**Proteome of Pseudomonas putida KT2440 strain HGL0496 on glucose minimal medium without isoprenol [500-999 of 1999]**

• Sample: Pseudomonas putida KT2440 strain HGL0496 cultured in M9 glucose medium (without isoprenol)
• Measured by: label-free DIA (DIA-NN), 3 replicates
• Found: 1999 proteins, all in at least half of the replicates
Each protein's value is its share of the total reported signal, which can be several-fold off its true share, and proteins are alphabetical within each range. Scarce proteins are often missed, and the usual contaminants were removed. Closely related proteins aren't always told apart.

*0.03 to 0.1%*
• acdA
• Glutamate-pyruvate aminotransferase AlaA (alaA)
• Alginate biosynthesis transcriptional regulatory protein AlgB (algB)
• Chorismate synthase (aroC)
• N-succinylarginine dihydrolase (astB)
• N-succinylglutamate 5-semialdehyde dehydrogenase (astD)
• ATP synthase subunit c (atpE)
• Bacterioferritin (bfr-I)
• cafA
• Curved DNA-binding protein (cbpA)
• Protein phosphatase CheZ (cheZ)
• Quinone reductase (chrR)
• Transcriptional dual regulator / CysB-O-acetyl-L-serine (cysB)
• N-succinyl-L,L-diaminopimelate aminotransferase alternative (dapC)
• D-alanine--D-alanine ligase B (ddlB)
• Chromosomal replication initiator protein DnaA (dnaA)
• ABC-type dipeptide transporter (dppD)
• Thiol:disulfide interchange protein (dsbA)
• Glyoxalase (elbB)
• 3-hydroxydecanoyl-[acyl-carrier-protein] dehydratase (fabA)
• Malonyl CoA-acyl carrier protein transacylase (fabD)
• Fatty acid oxidation complex subunit alpha (fadB)
• Motility protein fimV (fimV)
• Bifunctional protein FolD 2 (folD2)
• ferredoxin--NADP(+) reductase (fpr-II)
• S-(hydroxymethyl)glutathione dehydrogenase (frmA)
• Signal recognition particle receptor FtsY (ftsY)
• 2-ketoaldonate reductase / hydroxypyruvate/glyoxylate reductase (ghrB)
• Alpha-1,4 glucan phosphorylase (glgP)
• Phosphoglucosamine mutase (glmM)
• Bifunctional protein GlmU (glmU)
• Gluconokinase (gnuK)
• Glycerol-3-phosphate dehydrogenase [NAD(P)+] (gpsA)
• Glutaredoxin (grxD)
• Glutathione synthetase (gshB)
• Mannose/glucose ABC transporter, permease protein (gtsB)
• hemY
• Aminoacyl-adenylate hydrolase/purine nucleoside phosphoramidase (hinT)
• Bifunctional protein HldE (hldE)
• Glycerate dehydrogenase (hprA)
• RNA helicase (hrpA)
• Chaperone protein HscA homolog (hscA)
• site-specific DNA-methyltransferase (adenine-specific) (hsdM)
• 33 kDa chaperonin (hslO)
• Integration host factor subunit alpha (ihfA)
• L-threonine dehydratase (ilvA-I)
• Catalase (katA)
• 4-guanidinobutyraldehyde dehydrogenase (kauB)
• Arabinose 5-phosphate isomerase (kdsD)
• Signal peptidase I (lepB)
• DNA ligase (ligA)
• L-lactate dehydrogenase (lldD)
• Outer-membrane lipoprotein carrier protein (lolA)
• lon-1
• Methionine aminopeptidase (map)
• Methyl-accepting chemotaxis protein McpS (mcpS)
• Methylenetetrahydrofolate reductase (metF)
• Methionine ABC transporter, periplasmic binding protein (metQ)
• Iron-sulfur cluster carrier protein (mrp)
• N-acetylmuramic acid 6-phosphate phosphatase (mupP)
• UDP-N-acetylmuramoylalanine--D-glutamate ligase (murD)
• UDP-N-acetylmuramoyl-tripeptide--D-alanyl-D-alanine ligase (murF)
• DNA mismatch repair protein MutS (mutS)
• Carboxynorspermidine/carboxyspermidine decarboxylase (nspC)
• NADH-quinone oxidoreductase subunit I (nuoI)
• DNA-binding dual transcriptional regulator OmpR (ompR)
• paaH
• Pantothenate synthetase (panC)
• Probable chromosome-partitioning protein ParB (parB)
• Pyridoxine 5'-phosphate synthase (pdxJ)
• Proline iminopeptidase (pip)
• Phosphoenolpyruvate carboxylase (ppc)
• 3-methylmercaptopropionyl-CoA dehydrogenase (PP_0368)
• DUF2333 family protein (PP_0564)
• Adenine deaminase (PP_0591)
• ATPase AAA-type core domain-containing protein (PP_0640)
• Chromosome partitioning protein ParA (PP_0693)
• Methionine/glutamine aminotransferase (PP_0858)
• Imelysin-like domain-containing protein (PP_0909)
• Synthetase (PP_1111)
• cysteine synthase (PP_1113)
• Z-ring associated protein G (PP_1309)
• Lipoprotein (PP_1322)
• Nucleotide-binding protein PP_1352 (PP_1352)
• Uncharacterized protein (PP_1423)
• DNA-binding response regulator (PP_1635)
• Dehydrogenase (PP_1663)
• Alcohol dehydrogenase, zinc-containing (PP_1720)
• Tetratricopeptide repeat protein (PP_1787)
• Enoyl-CoA hydratase/isomerase family protein (PP_1845)
• Universal stress protein (PP_2132)
• Transporter (PP_2380)
• UPF0502 protein PP_2442 (PP_2442)
• Pyridine nucleotide-disulphide oxidoreductase family protein (PP_2867)
• Universal stress protein family (PP_3288)
• Transcriptional regulator MvaT, P16 subunit (PP_3693)
• DUF6602 domain-containing protein (PP_3707)
• Shikimate 5-dehydrogenase (PP_3768)
• Enzyme (PP_4315)
• Beta-ketoacyl-acyl-carrier-protein synthase I (PP_4379)
• Helicase HerA central domain-containing protein (PP_4448)
• Alginate biosynthesis transcriptional regulatory protein AlgB (PP_4696)
• Iron ABC transporter, periplasmic iron-binding protein (PP_4881)
• DUF1090 domain-containing protein (PP_4969)
• Long-chain acyl-CoA thioester hydrolase family protein (PP_4975)
• Cytochrome c5 (PP_5267)
• Uncharacterized protein (PP_5391)
• PqqA peptide cyclase (pqqE)
• Citrate synthase (prpC)
• Phosphonate transport system-binding protein (ptxB)
• HTH-type transcriptional regulator PtxS (ptxS)
• Formyltetrahydrofolate deformylase (purU-II)
• Orotate phosphoribosyltransferase (pyrE)
• Uridylate kinase (pyrH)
• Ribosome-binding factor A (rbfA)
• Photosynthetic apparatus regulatory protein RegA (regA)
• Sulfurtransferase (rhdA)
• DNA-directed RNA polymerase subunit omega (rpoZ)
• Ribosomal RNA small subunit methyltransferase H (rsmH)
• Sulfate ABC transporter (sbp-I)
• Glutamylpolyamine synthetase (spuB)
• Spermidine/putrescine ABC transporter-periplasmic subunit (spuE)
• N-methylproline demethylase (stcD)
• Protein tas (tas)
• Glycine oxidase (thiO)
• Protease involved in Microcin B17 maturation and in sensitivity to the DNA gyrase inhibitor LetD (tldD)
• Triosephosphate isomerase (tpiA)
• Anthranilate phosphoribosyltransferase (trpD)
• tRNA threonylcarbamoyladenosine biosynthesis protein TsaE (tsaE)
• Toluene tolerance protein (ttg2D)
• Probable efflux pump periplasmic linker TtgA (ttgA)
• Xenobiotic reductase B (xenB)
• Sec translocon accessory complex subunit YajC (yajC)
• 3-hydroxy acid dehydrogenase, NADP-dependent / malonic semialdehyde reductase (ydfG)
• Arsenate reductase (yfgD)
• GSH-dependent disulfide bond oxidoreductase (yghU)
• Membrane protein insertase YidC (yidC)

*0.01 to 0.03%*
• acnA
• Transcriptional regulatory protein AlgQ (algQ)
• S-ureidoglycine aminohydrolase (allE)
• anr
• Arginine/ornithine transport ATP-binding protein AotP (aotP)
• Probable M18 family aminopeptidase 2 (apeB)
• Amino-acid acetyltransferase (argA)
• Acetylornithine deacetylase (argE)
• Phospho-2-dehydro-3-deoxyheptonate aldolase (aroH)
• aruG
• Succinylglutamate desuccinylase (astE)
• ATP synthase subunit a (atpB)
• Oxygen-dependent choline dehydrogenase (betA)
• Betaine aldehyde dehydrogenase (betB)
• Choline/carnitine/betaine transporter BetTC (betT-III)
• Adenosylmethionine-8-amino-7-oxononanoate aminotransferase (bioA)
• ATP-dependent dethiobiotin synthetase BioD (bioD)
• braG
• Cytochrome c4 (cc)
• Holocytochrome c synthetase (ccmF)
• cytochrome-c oxidase (ccoN-I)
• Cytochrome c oxidase subunit, cbb3-type (ccoO-II)
• Cbb3-type cytochrome c oxidase subunit (ccoP-II)
• Protein-glutamate methylesterase/protein-glutamine glutaminase of group 1 operon (cheB1)
• Chemotaxis protein methyltransferase Cher2 (cheR2)
• Response regulator for chemotactic signal transduction (cheY)
• coaBC
• copB
• Magnesium and cobalt efflux protein CorC (corC)
• Cell division coordinator CpoB (cpoB)
• Probable cysteine desulfurase (csdA)
• cstA
• Sulfate/thiosulfate import ATP-binding protein CysA (cysA)
• serine O-acetyltransferase (cysE)
• Siroheme synthase (cysG)
• Cysteine synthase (cysM)
• D-alanyl-D-alanine carboxypeptidase (dacB)
• Succinyl-diaminopimelate desuccinylase (dapE)
• Diaminopimelate epimerase (dapF)
• Dual-action ribosomal maturation protein DarP (darP)
• 5-aminopentanamidase (davA)
• C4-dicarboxylate transport transcriptional regulatory protein (dctD-II)
• Peptide deformylase 1 (def1)
• Replicative DNA helicase (dnaB)
• dnaE
• Chaperone protein DnaJ (dnaJ)
• DNA polymerase III subunit gamma/tau (dnaX)
• dppA
• dsbE
• 1-deoxy-D-xylulose-5-phosphate synthase (dxs)
• GTPase Era (era)
• 3-oxoacyl-[acyl-carrier-protein] synthase 2 (fabF)
• 3-hydroxyacyl-[acyl-carrier-protein] dehydratase FabZ (fabZ)
• 3-ketoacyl-CoA thiolase (fadA)
• 2,4-dienoyl-CoA reductase (fadH)
• Iron(III) iron ABC transporter, periplasmic iron-binding protein (fbpA)
• fleN
• Flagellar motor switch protein FliN (fliN)
• Methionyl-tRNA formyltransferase (fmt)
• GTP cyclohydrolase 1 1 (folE1)
• Dihydropteroate synthase (folP)
• phosphoenolpyruvate--protein phosphotransferase (fruB)
• fruR
• Cell division ATP-binding protein FtsE (ftsE)
• Fumarate hydratase class II (fumC)
• gacA
• Quinoprotein glucose dehydrogenase (gcd)
• Glycine cleavage system H protein 2 (gcvH2)
• Glutamine--fructose-6-phosphate aminotransferase [isomerizing] (glmS)
• Hydroxyacylglutathione hydrolase (gloB)
• Thiosulfate sulfurtransferase GlpE (glpE)
• DNA-binding response regulator (gltR-II)
• Tartronate semialdehyde reductase (glxR)
• gnd
• gntP
• Glutamate--cysteine ligase (gshA)
• (S)-2-haloacid dehalogenase (had)
• Porphobilinogen deaminase (hemC)
• Uroporphyrinogen decarboxylase (hemE)
• Oxygen-dependent coproporphyrinogen-III oxidase (hemF)
• Ferrochelatase (hemH)
• Imidazoleglycerol-phosphate dehydratase (hisB)
• Imidazole glycerol phosphate synthase subunit HisF (hisF)
• Imidazole glycerol phosphate synthase subunit HisH (hisH)
• Histidine lysine / arginine / ornithine ABC transporter-ATP binding subunit (hisP)
• Hydroxypyruvate isomerase (hyi)
• Small heat shock protein IbpA (ibpA)
• L-threonine dehydratase (ilvA-II)
• Translation initiation factor IF-1 (infA)
• Iron-sulfur cluster assembly scaffold protein IscU (iscU)
• Octaprenyl diphosphate synthase (ispB)
• 4-hydroxy-3-methylbut-2-enyl diphosphate reductase (ispH)
• 2-dehydro-3-deoxyphosphooctonate aldolase 2 (kdsA2)
• 3-deoxy-manno-octulosonate cytidylyltransferase (kdsB)
• 3-deoxy-D-manno-octulosonate 8-phosphate phosphatase KdsC (kdsC)
• Lipoyl synthase (lipA)
• Octanoyltransferase (lipB)
• Apolipoprotein N-acyltransferase (lnt)
• Lipopolysaccharide export system protein LptA (lptA)
• Acyl-[acyl-carrier-protein]--UDP-N-acetylglucosamine O-acyltransferase (lpxA)
• L-threonine aldolase (ltaE)
• Methyl-accepting chemotaxis protein McpG (mcpG)
• Methyl-accepting chemotaxis protein McpQ (mcpQ)
• Methionine biosynthesis protein MetW (metW)
• Cell division topological specificity factor (minE)
• Phospholipid ABC transporter binding protein (mlaD)
• Intermembrane phospholipid transport system ATP-binding protein MlaF (mlaF)
• methylmalonate-semialdehyde dehydrogenase (CoA acylating) (mmsA-II)
• 3-hydroxyisobutyrate dehydrogenase (mmsB)
• tRNA-specific 2-thiouridylase MnmA (mnmA)
• tRNA uridine 5-carboxymethylaminomethyl modification enzyme MnmG (mnmG)
• Molybdenum cofactor biosynthesis protein B (moaB-I)
• Cyclic pyranopterin monophosphate synthase (moaC)
• Penicillin-binding protein 1A (mrcA)
• Cell shape-determining protein MreC (mreC)
• Large-conductance mechanosensitive channel (mscL)
• Sigma factor AlgU regulatory protein MucB (mucB)
• hydroxymethylglutaryl-CoA lyase (mvaB)
• L-aspartate oxidase (nadB)
• NAD kinase (nadK)
• Beta-hexosaminidase (nagZ)
• 6,7-dihydropteridine reductase (nfnB)
• NAD-capped RNA hydrolase NudC (nudC)
• ADP-sugar pyrophosphorylase (nudE)
• ADP-ribose pyrophosphatase (nudF)
• NADH-quinone oxidoreductase subunit E (nuoE)
• NADH-quinone oxidoreductase subunit H (nuoH)
• NADH-quinone oxidoreductase subunit L (nuoL)
• Transcription antitermination protein NusB (nusB)
• GTPase Obg (obg)
• Organic hydroperoxide resistance protein (ohr)
• omlA
• Outer membrane protein OprG (oprG)
• Oxidative and nitrosative stress transcriptional dual regulator (oxyR)
• 3-methyl-2-oxobutanoate hydroxymethyltransferase (panB)
• Medium chain aldehyde dehydrogenase (patD)
• Toxin secretion ATP-binding protein (paxB)
• 3-carboxy-cis,cis-muconate cycloisomerase (pcaB)
• 3-oxoadipate enol-lactonase 2 (pcaD)
• Transcription regulatory protein (Pca regulon) (pcaR)
• Poly(A) polymerase I (pcnB)
• Pyridoxine/pyridoxamine 5'-phosphate oxidase (pdxH)
• Aminopyrimidine aminohydrolase (pet)
• Cytochrome b (petB)
• Poly(3-hydroxyalkanoate) polymerase 1 (phaA)
• phnA
• Two component system DNA-binding transcriptional dual regulator (phoP)
• Protein PilH (pilH)
• Spermidine/putrescine import ATP-binding protein PotA (potA)
• Peptidyl-prolyl cis-trans isomerase (ppiA)
• Transcriptional regulator (PP_0017)
• Lipoprotein (PP_0116)
• High-affinity zinc uptake system protein ZnuA (PP_0120)
• GGDEF domain protein (PP_0165)
• Glutathione S-transferase (PP_0183)
• Uroporphyrin-III C-methyltransferase (PP_0188)
• Glutathione S-transferase family protein (PP_0335)
• 3-methylmercaptopropionyl-CoA dehydrogenase (PP_0370)
• Prolyl oligopeptidase family protein (PP_0375)
• UPF0229 protein PP_0396 (PP_0396)
• Polyamine ABC transporter, periplasmic polyamine-binding protein (PP_0412)
• Acetyltransferase, GNAT family (PP_0541)
• Methyl-accepting chemotaxis transducer (PP_0584)
• Oxidoreductase, short chain dehydrogenase/reductase family (PP_0592)
• Paraquat-inducible protein B (PP_0599)
• Amino acid ABC transporter, periplasmic amino acid-binding protein (PP_0657)
• Homocysteine S-methyltransferase family protein (PP_0658)
• Conserved hypothetical TPR repeat protein (PP_0725)
• Short-chain dehydrogenase (PP_0738)
• Renalase (PP_0742)
• Peptidase M48 domain-containing protein (PP_0759)
• Adhesin (PP_0765)
• Response regulator/TPR domain protein (PP_0768)
• histidine kinase (PP_0769)
• Transcriptional regulator, Cro/CI family (PP_0852)
• Ancillary SecYEG translocon subunit (PP_0855)
• Omega-amidase YafV (PP_0859)
• cyclic-guanylate-specific phosphodiesterase (PP_0914)
• Acyl-CoA dehydrogenase (PP_0925)
• Nucleotide-binding protein PP_0949 (PP_0949)
• OmpA family protein (PP_1121)
• FAD-dependent protein C-terminal domain-containing protein (PP_1134)
• 3-hydroxyisobutyrate dehydrogenase family protein (PP_1143)
• Lipoprotein (PP_1153)
• Dienelactone hydrolase family protein (PP_1184)
• HIT domain-containing protein (PP_1207)
• Putative beta-barrel assembly-enhancing protease (PP_1232)
• thioredoxin-dependent peroxiredoxin (PP_1235)
• Glycine cleavage system transcriptional repressor (PP_1236)
• 8-oxo-dGTP diphosphatase (PP_1348)
• Heme iron utilization protein (PP_1358)
• AAA+ ATPase domain-containing protein (PP_1372)
• NAD-binding protein (PP_1392)
• Tellurite resistance TerB family protein (PP_1487)
• Methyl-accepting chemotaxis transducer (PP_1488)
• DUF4197 domain-containing protein (PP_1518)
• Thioredoxin (PP_1646)
• Nucleoprotein/polynucleotide-associated enzyme (PP_1658)
• ABC transporter, periplasmic binding protein (PP_1726)
• Polyphosphate kinase-2-related domain-containing protein (PP_1752)
• Lipopolysaccharide ABC export system, ATP-binding protein (PP_1779)
• Glycosyl transferase (PP_1786)
• Aldolase/synthase (PP_1791)
• Alcohol dehydrogenase, zinc-containing (PP_1816)
• Glutathione S-transferase family protein (PP_1821)
• Hydrolase, isochorismatase family (PP_1826)
• Sulfatase N-terminal domain-containing protein (PP_1838)
• Glutamine amidotransferase, class I (PP_1842)
• Peptidase (PP_1908)
• Methlytransferase, UbiE/COQ5 family (PP_1987)
• 4-hydroxy-tetrahydrodipicolinate synthase (PP_2036)
• Putative phosphoenolpyruvate synthase regulatory protein (PP_2081)
• DUF469 domain-containing protein (PP_2099)
• CheV-like chemotaxis protein (PP_2128)
• Soluble lytic transglycosylase (PP_2130)
• Transcriptional regulator, TetR family (PP_2144)
• Chromosome partitioning protein ParA (PP_2161)
• PilZ domain-containing protein (PP_2164)
• ProQ/FinO domain-containing protein (PP_2182)
• Acetyl-CoA acetyltransferase (PP_2215)
• Hydrolase, isochorismatase family (PP_2233)
• Metallopeptidase (PP_2238)
• Inactive transglutaminase fused to 7 transmembrane helices (PP_2331)
• Response regulator receiver protein (PP_2355)
• DUF934 domain-containing protein (PP_2370)
• DUF4174 domain-containing protein (PP_2396)
• Carboxymuconolactone decarboxylase-like domain-containing protein (PP_2422)
• Glutathione S-transferase family protein (PP_2474)
• NADH-dependent flavin oxidoreductase, Oye family (PP_2486)
• D-isomer specific 2-hydroxyacid dehydrogenase family protein (PP_2533)
• GfdT protein (PP_2663)
• histidine kinase (PP_2664)
• ABC efflux transporter, ATP-binding protein (PP_2668)
• Outer membrane protein (PP_2669)
• Quinoprotein dehydrogenase-associated SoxYZ-like carrier (PP_2677)
• Hydrolase (PP_2678)
• Alcohol dehydrogenase, zinc-containing (PP_2827)
• Amidase family protein (PP_2932)
• Transcriptional regulator MvaT, P16 subunit (PP_2947)
• Nuclear transport factor 2 family protein (PP_2950)
• Histidinol-phosphatase (PP_3157)
• Aminopyrimidine aminohydrolase (PP_3186)
• AB hydrolase-1 domain-containing protein (PP_3404)
• Transcriptional regulator, LacI family (PP_3415)
• 3-hydroxyisobutyryl-CoA hydrolase (PP_3491)
• histidine kinase (PP_3546)
• 2,3-dihydroxy-2,3-dihydro-p-cumate dehydrogenase (PP_3547)
• Transcriptional regulator, GntR family (PP_3603)
• Transcriptional regulator, GntR family (PP_3649)
• H-NS family protein MvaT (PP_3765)
• Hydrolase, isochorismatase family (PP_3806)
• Uncharacterized protein (PP_3909)
• SCP2 domain-containing protein (PP_3924)
• JmjC domain-containing protein (PP_4017)
• Enoyl-CoA hydratase/isomerase family protein (PP_4030)
• Glutathione S-transferase family protein (PP_4104)
• Dienelactone hydrolase family protein (PP_4178)
• OmpA family protein (PP_4198)
• Nucleoid-associated protein PP_4268 (PP_4268)
• Transcriptional regulator, GntR family (PP_4283)
• D-isomer specific 2-hydroxyacid dehydrogenase family protein (PP_4316)
• Chemotaxis protein (PP_4393)
• YecA family protein (PP_4517)
• MaoC-like domain-containing protein (PP_4552)
• Uncharacterized protein (PP_4562)
• Peptidase (PP_4583)
• Cystathionine gamma-synthase (PP_4594)
• SMc04008-like domain-containing protein (PP_4633)
• Cyclic diguanosine monophosphate-binding protein (PP_4642)
• Aminotransferase (PP_4692)
• RNA binding protein (PP_4720)
• AsnC family transcriptional regulator (PP_4776)
• UPF0250 protein PP_4802 (PP_4802)
• Zinc finger/thioredoxin putative domain-containing protein (PP_4819)
• Histidine kinase (PP_4910)
• ABC-type transport auxiliary lipoprotein component domain-containing protein (PP_4911)
• FAD dependent oxidoreductase domain-containing protein (PP_4931)
• Toluene tolerance protein (PP_4937)
• Metalloprotease TldD/E C-terminal domain-containing protein (PP_4950)
• Tryptophan 2-monooxygenase (PP_4983)
• Sulfurtransferase (PP_5055)
• D-2-hydroxyglutarate dehydrogenase (PP_5154)
• DUF4399 domain-containing protein (PP_5156)
• UPF0149 protein PP_5201 (PP_5201)
• DUF484 family protein (PP_5229)
• Transcriptional regulator SutA RNAP-binding domain-containing protein (PP_5232)
• Oxidoreductase (PP_5273)
• Catabolite repression control protein (PP_5292)
• YicC family protein (PP_5295)
• Lipoprotein (PP_5304)
• Signal transduction protein (PP_5311)
• Response regulator (PP_5324)
• Tim44-like domain-containing protein (PP_5353)
• N(4)-bis(aminopropyl)spermidine synthase C-terminal domain-containing protein (PP_5395)
• PqqA binding protein 1 (pqqD1)
• Peptide chain release factor 3 (prfC)
• 2-methylisocitrate lyase (prpB)
• Aconitate isomerase (prpF)
• Phosphate acetyltransferase (pta)
• N5-carboxyaminoimidazole ribonucleotide mutase (purE)
• N5-carboxyaminoimidazole ribonucleotide synthase (purK)
• Dihydroorotate dehydrogenase (quinone) (pyrD)
• Orotidine 5'-phosphate decarboxylase (pyrF)
• Pyrimidine operon regulatory protein/uracil phosphoribosyltransferase (pyrR)
• Acyl-homoserine lactone acylase QuiP (quiP)
• Ribose ABC transporter, periplasmic ribose-binding subunit (rbsB)
• DEAD-box ATP-dependent RNA helicase RhpA (rhlE-I)
• GTP cyclohydrolase-2 (ribA)
• Riboflavin biosynthesis protein RibD (ribD)
• Riboflavin biosynthesis protein (ribF)
• Ribosomal protein uS12 methylthiotransferase RimO (rimO)
• Ribosomal RNA large subunit methyltransferase I (rlmI)
• Oxidoreductase Rmd (rmd)
• rmlA
• rmlC
• Ribose-5-phosphate isomerase A (rpiA)
• Large ribosomal subunit protein uL30 (rpmD)
• Large ribosomal subunit protein bL35 (rpmI)
• RNA polymerase sigma factor (rpoE)
• RNA polymerase sigma factor RpoS (rpoS)
• Ribosomal silencing factor RsfS (rsfS)
• Ribosomal RNA small subunit methyltransferase G (rsmG)
• Ribosomal RNA small subunit methyltransferase I (rsmI)
• NAD+-dependent succinate semialdehyde dehydrogenase (sad-I)
• Succinate dehydrogenase cytochrome b556 subunit (sdhC)
• Succinate dehydrogenase hydrophobic membrane anchor subunit (sdhD)
• Outer membrane lipoprotein (slyB)
• Inner membrane peptidase (sohB)
• Glutamylpolyamine synthetase (spuI)
• Single-stranded DNA-binding protein (ssb)
• 5'-nucleotidase SurE (surE)
• Acyl-CoA thioesterase 2 (tesB)
• Queuine tRNA-ribosyltransferase (tgt)
• Thiamine-phosphate synthase (thiE)
• Thymidylate synthase (thyA)
• Tol-Pal system protein TolQ (tolQ)
• Probable efflux pump outer membrane protein TtgC (ttgC)
• 3-octaprenyl-4-hydroxybenzoate carboxy-lyase (ubiD)
• ubiF
• Glycerophosphoryl diester phosphodiesterase (ugpQ)
• DNA helicase II (uvrD)
• VacJ lipoprotein (vacJ)
• Lipopolysaccharide core heptose(I) kinase (waaP)
• xanA
• Xanthine phosphoribosyltransferase (xpt)
• Exodeoxyribonuclease III / apurinic/apyrimidinic endodeoxyribonuclease VI (xthA)
• PhoH-like protein (ybeZ)
• GTP cyclohydrolase 1 type 2 homolog (ybgI)
• Cofactor of beta-methylthiolation of ribosomal protein S12 (ycaO)
• Isomerase/hydrolase (ycgM)
• Oxidoreductase (yciK)
• Peptidase (ydcP)
• D-2-hydroxyglutarate dehydrogenase (ydiJ)
• Peptidase (yegQ)
• Microcin C transporter-periplasmic binding protein (yejA)
• Thiamine triphosphatase (ygiF)
• Probable ATP-binding protein YheS (yheS)
• Transcriptional accessory protein (yhgF)
• Translation-related protein (yhiI)
• OmpA/MotB domain-containing protein (yiaD)
• Aldose-ketose isomerase (yihS)
• Cell division protein ZapE (zapE)
• P-loop guanosine triphosphatase-dependent zinc chaperone (zinU)